**pdia3.S, Protein disulfide-isomerase, Xenopus laevis**

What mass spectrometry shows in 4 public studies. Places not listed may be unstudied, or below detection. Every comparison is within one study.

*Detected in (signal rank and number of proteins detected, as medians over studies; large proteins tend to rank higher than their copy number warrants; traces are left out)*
- blastomeres | no. 27 of 100 (1 study)
- animal cap blastomeres | no. 82 of 740 (1 study)
- D11 blastomere | no. 140 of 430 (1 study)

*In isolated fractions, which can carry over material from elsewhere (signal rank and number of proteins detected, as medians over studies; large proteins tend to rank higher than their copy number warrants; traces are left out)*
- egg extract, sucrose gradient fraction | no. 8 of 2000 (1 study)
- D11 blastomere, aspirated subcellular portion | no. 220 of 1200 (1 study)